## Eubacterium maltosivorans grown on choline compared with glycine betaine

Eubacterium maltosivorans, an acetogenic bacterium from the human intestine, was grown in a peptone and yeast extract medium supplemented with either 20 mM choline or 20 mM glycine betaine. In gut bacteria, choline is commonly cleaved to trimethylamine and acetaldehyde inside bacterial microcompartments. Glycine betaine is instead demethylated by MttB-superfamily methyltransferases that feed methyl groups into the Wood–Ljungdahl pathway.

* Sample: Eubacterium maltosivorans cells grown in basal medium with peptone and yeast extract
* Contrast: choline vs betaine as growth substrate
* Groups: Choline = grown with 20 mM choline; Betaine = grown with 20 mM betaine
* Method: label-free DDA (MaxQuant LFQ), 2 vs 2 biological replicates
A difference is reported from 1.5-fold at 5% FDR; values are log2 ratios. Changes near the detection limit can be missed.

Of 354 proteins tested, 3 were higher and 4 lower in “Choline” than in “Betaine”.

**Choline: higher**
* YI_10850 (ubiquinone biosynthesis protein coq7) | +2.3, 2/2 agree

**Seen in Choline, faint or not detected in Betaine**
* YI_20790 (ribosomal protein l15) | 2/2 replicates
* YI_38220 (ribosomal protein l31 type a) | 2/2 replicates

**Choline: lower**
* YI_27780 (trimethylamine methyltransferase) | -6.1, 2/2 agree
* YI_34280 (iron hydrogenase) | -3.6, 2/2 agree
* YI_34270 (prokaryotic membrane lipoprotein lipid attachment site profile.) | -3.5, 2/2 agree
* YI_37180 (co dehydrogenase/acetyl-coa synthase complex beta subunit) | -2.1, 2/2 agree

Cells grown on choline carry much less of the MttB-superfamily methyltransferase, annotated as trimethylamine methyltransferase, than betaine-grown cells. They also carry less iron hydrogenase and less of a CO dehydrogenase/acetyl-CoA synthase subunit. This fits a smaller flow of methyl groups from betaine into the Wood–Ljungdahl pathway.